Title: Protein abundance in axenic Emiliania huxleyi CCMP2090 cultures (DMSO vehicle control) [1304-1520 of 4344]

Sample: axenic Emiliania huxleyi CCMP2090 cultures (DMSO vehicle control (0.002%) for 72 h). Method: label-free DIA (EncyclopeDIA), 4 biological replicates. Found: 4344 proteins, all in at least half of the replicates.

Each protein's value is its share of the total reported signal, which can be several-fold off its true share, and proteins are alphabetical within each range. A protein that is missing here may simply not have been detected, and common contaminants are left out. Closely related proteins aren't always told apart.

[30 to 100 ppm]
- DUF2061 domain-containing protein (A0A0D3IUX1)
- Calmodulin (CAM1) [R1ELQ2]
- Centrin-like protein (CTN4) [R1DZY2]
- 4-hydroxy-tetrahydrodipicolinate reductase (DHPR) [R1CNY0]
- Derlin (EHUX00137_LOCUS25209) [R1CIZ1]
- CobW C-terminal domain-containing protein (EHUX00137_LOCUS27049) [R1CKA0]
- Peptidyl-prolyl cis-trans isomerase (EHUX00137_LOCUS7281) [R1D7B2]
- Thioredoxin domain-containing protein (EHUX00137_LOCUS783) [R1BL81]
- Thioredoxin-like fold domain-containing protein (EMIHUDRAFT_101939) [R1CC22]
- DUF1279 domain-containing protein (EMIHUDRAFT_104012) [R1C379]
- PDZ domain-containing protein (EMIHUDRAFT_108485) [R1DYS2]
- WW domain-containing protein (EMIHUDRAFT_112613) [R1DA83]
- protochlorophyllide reductase (EMIHUDRAFT_113747) [R1D3E1]
- Methyl-accepting transducer domain-containing protein (EMIHUDRAFT_113868) [R1ER41]
- Importin N-terminal domain-containing protein (EMIHUDRAFT_116832) [R1CH18]
- Uncharacterized protein (EMIHUDRAFT_117754) [R1EAS9]
- Uncharacterized protein (EMIHUDRAFT_119006) [R1C1W0]
- RNase H type-1 domain-containing protein (EMIHUDRAFT_120241) [R1BQ06]
- Methyltransferase domain-containing protein (EMIHUDRAFT_123375) [R1ELS6]
- DNA2/NAM7 helicase helicase domain-containing protein (EMIHUDRAFT_123833) [R1EKH5]
- Regulator of chromosome condensation (EMIHUDRAFT_198992) [R1CSQ1]
- PCI domain-containing protein (EMIHUDRAFT_200140) [R1DVY9]
- Uncharacterized protein (EMIHUDRAFT_200144) [R1FV97]
- Uncharacterized protein (EMIHUDRAFT_200188) [R1DWV9]
- RRM domain-containing protein (EMIHUDRAFT_202534) [R1EZK6]
- Transmembrane protein (EMIHUDRAFT_202564) [R1F9H3]
- Elongation factor Ts, mitochondrial (EMIHUDRAFT_203711) [R1D958]
- Uncharacterized protein (EMIHUDRAFT_203737) [R1F7H8]
- Uncharacterized protein (EMIHUDRAFT_204372) [R1F005]
- Uncharacterized protein (EMIHUDRAFT_204765) [R1CYH7]
- Uncharacterized protein (EMIHUDRAFT_208289) [R1CDG7]
- Uncharacterized protein (EMIHUDRAFT_209407) [R1DWB6]
- Uncharacterized protein (EMIHUDRAFT_211052) [R1C0G1]
- Thioredoxin domain-containing protein (EMIHUDRAFT_212355) [R1DST2]
- Uncharacterized protein (EMIHUDRAFT_213534) [R1DUA2]
- Putative ubiquinone biosynthesis protein (EMIHUDRAFT_217648) [R1DB42]
- Uncharacterized protein (EMIHUDRAFT_218312) [R1DA41]
- L-type lectin-like domain-containing protein (EMIHUDRAFT_221658) [R1CNN6]
- Nucleolar protein 10 (EMIHUDRAFT_221723) [R1CZE3]
- PCI domain-containing protein (EMIHUDRAFT_226502) [R1FSJ0]
- Uncharacterized protein (EMIHUDRAFT_226503) [R1FBU1]
- Uncharacterized protein (EMIHUDRAFT_226543) [R1FKY0]
- Uncharacterized protein (EMIHUDRAFT_229897) [R1DD03]
- Uncharacterized protein (EMIHUDRAFT_232341) [R1D6C4]
- Protein kinase domain-containing protein (EMIHUDRAFT_234416) [R1F133]
- Acetylornithine aminotransferase (EMIHUDRAFT_236688) [R1CUE2]
- SOUL heme-binding protein (EMIHUDRAFT_237069) [R1ET63]
- ABM domain-containing protein (EMIHUDRAFT_243518) [R1E6P6]
- Helicase C-terminal domain-containing protein (EMIHUDRAFT_246139) [R1BZ72]
- Uncharacterized protein (EMIHUDRAFT_248421) [R1DNT4]
- U2A'/phosphoprotein 32 family A C-terminal domain-containing protein (EMIHUDRAFT_249152) [R1BG15]
- Uncharacterized protein (EMIHUDRAFT_249410) [R1CZI0]
- Uncharacterized protein (EMIHUDRAFT_249981) [R1BAB8]
- Saposin B-type domain-containing protein (EMIHUDRAFT_250333) [R1CS05]
- High light inducible protein (EMIHUDRAFT_250739) [R1B4L5]
- Uncharacterized protein (EMIHUDRAFT_251416) [R1G1L6]
- 3-beta hydroxysteroid dehydrogenase/isomerase domain-containing protein (EMIHUDRAFT_253304) [R1DAY9]
- Uncharacterized protein (EMIHUDRAFT_253626) [R1D720]
- RuvB-like helicase (EMIHUDRAFT_256467) [R1E2N5]
- GB1/RHD3-type G domain-containing protein (EMIHUDRAFT_257210) [R1BRC0]
- Mitochondrial carrier protein (EMIHUDRAFT_308170) [R1E1T9]
- Uncharacterized protein (EMIHUDRAFT_308275) [R1FSF6]
- Ribosomal protein L37 (EMIHUDRAFT_309232) [R1FR54]
- Aldo/keto reductase (EMIHUDRAFT_310078) [R1ETZ0]
- Calponin-homology (CH) domain-containing protein (EMIHUDRAFT_311506) [R1DBA2]
- ACT domain-containing protein (EMIHUDRAFT_314166) [R1F9A8]
- Translation initiation factor 3 C-terminal domain-containing protein (EMIHUDRAFT_315812) [R1EF24]
- Aldehyde dehydrogenase (EMIHUDRAFT_349815) [R1DXJ7]
- histone deacetylase (EMIHUDRAFT_350223) [R1DV38]
- Uncharacterized protein (EMIHUDRAFT_351316) [R1FQI6]
- tRNA-binding domain-containing protein (EMIHUDRAFT_352479) [R1CLW3]
- Prefoldin subunit 2 (EMIHUDRAFT_355993) [R1DQK3]
- ATP-dependent Clp protease proteolytic subunit (EMIHUDRAFT_356424) [R1DLC8]
- DUF1279 domain-containing protein (EMIHUDRAFT_357487) [R1BQZ7]
- Matrin-type domain-containing protein (EMIHUDRAFT_357810) [R1DA08]
- CRAL-TRIO domain-containing protein (EMIHUDRAFT_357995) [R1BMI0]
- Peptidase A1 domain-containing protein (EMIHUDRAFT_358471) [R1BK59]
- Uncharacterized protein (EMIHUDRAFT_359368) [R1BD21]
- Uncharacterized protein (EMIHUDRAFT_362523) [R1FLH3]
- Nucleoside diphosphate kinase (EMIHUDRAFT_365588) [R1ETI3]
- Elongation of fatty acids protein (EMIHUDRAFT_369674) [R1C9T4]
- Uncharacterized protein (EMIHUDRAFT_371417) [R1BQK0]
- Aspartate aminotransferase (EMIHUDRAFT_413787) [R1FFP1]
- RNA-binding protein 8A (EMIHUDRAFT_413893) [R1E5Q8]
- Poly [ADP-ribose] polymerase (EMIHUDRAFT_41396) [R1FP30]
- MPN domain-containing protein (EMIHUDRAFT_414266) [R1DGW7]
- Ubiquitin-fold modifier 1 (EMIHUDRAFT_414385) [R1E3C2]
- aspartate--tRNA ligase (EMIHUDRAFT_415539) [R1EM78]
- DUF4079 domain-containing protein (EMIHUDRAFT_415582) [R1CWY1]
- NADH dehydrogenase (EMIHUDRAFT_417860) [R1DJ68]
- Protein kinase domain-containing protein (EMIHUDRAFT_419013) [R1CJ42]
- Exportin 1 (EMIHUDRAFT_419721) [R1BR48]
- Uncharacterized protein (EMIHUDRAFT_420280) [R1G200]
- Serine/threonine-protein phosphatase (EMIHUDRAFT_423224) [R1DQM2]
- Phospholipid scramblase (EMIHUDRAFT_424864) [R1E7V0]
- Nop domain-containing protein (EMIHUDRAFT_427076) [R1EWA8]
- Glutathione peroxidase (EMIHUDRAFT_428286) [R1D0I7]
- ferredoxin--NADP(+) reductase (EMIHUDRAFT_42969) [R1FCU8]
- WD40 repeat-containing protein SMU1 (EMIHUDRAFT_430969) [R1C175]
- ABC1 atypical kinase-like domain-containing protein (EMIHUDRAFT_432263) [R1EB02]
- PLA2c domain-containing protein (EMIHUDRAFT_432397) [R1C7Z6]
- Phosphoglycerate mutase (EMIHUDRAFT_432474) [R1DJ75]
- Glycine cleavage system H protein (EMIHUDRAFT_433753) [R1DPK6]
- Uncharacterized protein (EMIHUDRAFT_434360) [R1D7Y9]
- Thioredoxin domain-containing protein (EMIHUDRAFT_434451) [R1D3Q9]
- nitric oxide dioxygenase (EMIHUDRAFT_435200) [R1EGH0]
- Uncharacterized protein (EMIHUDRAFT_435279) [R1EQ84]
- PNPLA domain-containing protein (EMIHUDRAFT_435648) [R1BNF2]
- Protein kinase domain-containing protein (EMIHUDRAFT_435850) [R1EI24]
- enoyl-CoA hydratase (EMIHUDRAFT_436024) [R1DZX4]
- G10 protein (EMIHUDRAFT_436284) [R1EA54]
- Activator of Hsp90 ATPase AHSA1-like N-terminal domain-containing protein (EMIHUDRAFT_436574) [R1C1F8]
- Uncharacterized protein (EMIHUDRAFT_436790) [R1DLG4]
- Uncharacterized protein (EMIHUDRAFT_437446) [R1BQ31]
- Uncharacterized protein (EMIHUDRAFT_437492) [R1DLV9]
- Rieske domain-containing protein (EMIHUDRAFT_437979) [R1D642]
- Glutathione S-transferase (EMIHUDRAFT_438506) [R1CZ95]
- WW domain-containing protein (EMIHUDRAFT_438638) [R1CXE3]
- Uncharacterized protein (EMIHUDRAFT_438994) [R1CS45]
- Uncharacterized protein (EMIHUDRAFT_439461) [R1EZB9]
- Uncharacterized protein (EMIHUDRAFT_439730) [R1FM52]
- peptidylprolyl isomerase (EMIHUDRAFT_441164) [R1DIM4]
- Uncharacterized protein (EMIHUDRAFT_441846) [R1DCH3]
- Eukaryotic translation initiation factor 3 subunit G (EMIHUDRAFT_442993) [R1CZF6]
- Mitogen-activated protein kinase (EMIHUDRAFT_443049) [R1CZ89]
- Uncharacterized protein (EMIHUDRAFT_443163) [R1CWT1]
- Uncharacterized protein (EMIHUDRAFT_443857) [R1DS54]
- Uncharacterized protein (EMIHUDRAFT_444711) [R1CC49]
- SET domain-containing protein (EMIHUDRAFT_444878) [R1E9D6]
- Nudix hydrolase domain-containing protein (EMIHUDRAFT_445330) [R1C2E6]
- TM2 domain-containing protein (EMIHUDRAFT_446813) [R1DY62]
- Uncharacterized protein (EMIHUDRAFT_447372) [R1G0F6]
- RING-type E3 ubiquitin transferase (EMIHUDRAFT_447692) [R1EPM5]
- Malate dehydrogenase (EMIHUDRAFT_448597) [R1B7T2]
- Glutamate synthase (EMIHUDRAFT_449382) [R1DCS1]
- Uncharacterized protein (EMIHUDRAFT_449663) [R1EWX9]
- NUA/TPR/MLP1-2-like domain-containing protein (EMIHUDRAFT_450545) [R1CNT2]
- 3-deoxy-7-phosphoheptulonate synthase (EMIHUDRAFT_450554) [R1CPS0]
- NADH dehydrogenase [ubiquinone] iron-sulfur protein 5 (EMIHUDRAFT_450743) [R1E660]
- Uncharacterized protein (EMIHUDRAFT_450844) [R1E249]
- Uncharacterized protein (EMIHUDRAFT_451891) [R1DYH8]
- Nucleoside-diphosphate kinase (EMIHUDRAFT_451959) [R1DXV0]
- TsaA-like domain-containing protein (EMIHUDRAFT_452401) [R1DL83]
- Small nuclear ribonucleoprotein Sm D1 (EMIHUDRAFT_452526) [R1DK02]
- BZIP domain-containing protein (EMIHUDRAFT_452653) [R1D8F7]
- Putative ferrochelatase (EMIHUDRAFT_452759) [R1BKJ4]
- DUF952 domain-containing protein (EMIHUDRAFT_452838) [R1BIZ1]
- Uncharacterized protein (EMIHUDRAFT_453407) [R1D7B7]
- Uncharacterized protein (EMIHUDRAFT_453588) [R1B8N3]
- Elongation factor P (EMIHUDRAFT_453650) [R1B8P0]
- Glucokinase (EMIHUDRAFT_454319) [R1G2S8]
- SUF system FeS cluster assembly SufBD core domain-containing protein (EMIHUDRAFT_454654) [R1DTP5]
- Uncharacterized protein (EMIHUDRAFT_454943) [R1DP06]
- Elongation factor G, mitochondrial (EMIHUDRAFT_455191) [R1FAS6]
- Uncharacterized protein (EMIHUDRAFT_455268) [R1DJS3]
- Tetratricopeptide SHNi-TPR domain-containing protein (EMIHUDRAFT_456009) [R1DB09]
- Crooked neck protein (EMIHUDRAFT_456249) [R1D9P1]
- lysine--tRNA ligase (EMIHUDRAFT_456253) [R1F8A9]
- Tyrosinase copper-binding domain-containing protein (EMIHUDRAFT_457171) [R1EWT9]
- Adenylosuccinate synthetase (EMIHUDRAFT_457202) [R1EL43]
- Uncharacterized protein (EMIHUDRAFT_457509) [R1ERK7]
- RING-type domain-containing protein (EMIHUDRAFT_457623) [R1EW46]
- Uncharacterized protein (EMIHUDRAFT_460033) [R1DA92]
- SSD domain-containing protein (EMIHUDRAFT_460413) [R1DUM1]
- Uncharacterized protein (EMIHUDRAFT_460522) [R1DQ09]
- TOG domain-containing protein (EMIHUDRAFT_460804) [R1DVV6]
- Uncharacterized protein (EMIHUDRAFT_461221) [R1EQF8]
- Nuclear pore protein (EMIHUDRAFT_461763) [R1D4N1]
- Ribonuclease (EMIHUDRAFT_462234) [R1FG57]
- Uncharacterized protein (EMIHUDRAFT_462243) [R1DSF9]
- Sugar phosphate transporter domain-containing protein (EMIHUDRAFT_462391) [R1DMV3]
- adenosylhomocysteine nucleosidase (EMIHUDRAFT_463064) [R1F2I6]
- USP domain-containing protein (EMIHUDRAFT_463325) [R1CUN9]
- Uncharacterized protein (EMIHUDRAFT_463555) [R1ED67]
- Alkyl hydroperoxide reductase subunit C/ Thiol specific antioxidant domain-containing protein (EMIHUDRAFT_464174) [R1E4C9]
- Uncharacterized protein (EMIHUDRAFT_464287) [R1C2U0]
- EF-hand domain-containing protein (EMIHUDRAFT_464891) [R1BQV6]
- Beta-catenin-like protein 1 N-terminal domain-containing protein (EMIHUDRAFT_467087) [R1DQ24]
- Monooxygenase FAD-binding protein (EMIHUDRAFT_467294) [R1FKH0]
- J domain-containing protein (EMIHUDRAFT_467532) [R1F7I5]
- PPM-type phosphatase domain-containing protein (EMIHUDRAFT_468033) [R1F0N2]
- RRM domain-containing protein (EMIHUDRAFT_469356) [R1EMV3]
- Transcription elongation factor SPT5 (EMIHUDRAFT_469967) [R1E0I9]
- Uncharacterized protein (EMIHUDRAFT_469980) [R1EHD7]
- AAA ATPase AAA+ lid domain-containing protein (EMIHUDRAFT_470356) [R1DRC4]
- Uncharacterized protein (EMIHUDRAFT_470577) [R1E2K7]
- SQDG synthase (EMIHUDRAFT_470615) [R1E284]
- Uncharacterized protein (EMIHUDRAFT_471318) [R1B394]
- NAD-dependent epimerase/dehydratase domain-containing protein (EMIHUDRAFT_471796) [R1BEL7]
- peptidylprolyl isomerase (EMIHUDRAFT_48975) [R1DAB6]
- NADP-dependent oxidoreductase domain-containing protein (EMIHUDRAFT_55553) [R1FPQ2]
- adenine phosphoribosyltransferase (EMIHUDRAFT_57555) [R1BZU3]
- Rad60/SUMO-like domain-containing protein (EMIHUDRAFT_59785) [R1E1D6]
- FGGY carbohydrate kinase domain-containing protein (EMIHUDRAFT_60950) [R1E3G6]
- protein-synthesizing GTPase (EMIHUDRAFT_62317) [R1CT92]
- Uncharacterized protein (EMIHUDRAFT_63582) [R1DBP6]
- V-type proton ATPase subunit a (EMIHUDRAFT_64876) [R1CNN9]
- Uncharacterized protein (EMIHUDRAFT_65576) [R1EF76]
- type I protein arginine methyltransferase (EMIHUDRAFT_66707) [R1BVX4]
- Glutaredoxin (EMIHUDRAFT_69804) [R1G2V0]
- Sideroflexin (EMIHUDRAFT_72760) [R1F8X1]
- Nop domain-containing protein (EMIHUDRAFT_75659) [R1DVX0]
- Uncharacterized protein (EMIHUDRAFT_94873) [R1FR79]
- Glutathione dehydrogenase (GDA1) [R1FJQ9]
- Glutathione peroxidase (GPX4) [R1DLI3]
- Isocitrate dehydrogenase (IDH2) [R1FDZ3]
- Light harvesting protein (Lhcf37) [R1BGZ8]
- Light harvesting protein (Lhcf55) [R1E324]
- Putative mago nashi (MGO) [R1FSU7]
- Peptide-methionine (R)-S-oxide reductase (MSRB2) [R1FN86]
- Transmembrane Na+/H+ exchanger (NAH2) [R1DM20]
- Polyketide synthase (PKS10) [R1BXH1]
- Large ribosomal subunit protein bL27c (rpl27) [Q4G3B1]
- Small ribosomal subunit protein uS17c (rps17) [Q4G357]
- Vacuolar protein sorting protein 26 (VPS26) [R1FV98]
- Vacuolar protein sorting protein 32 (VPS32) [R1DXH6]
- Vps45, SM superfamily protein (Vps45) [R1FXG8]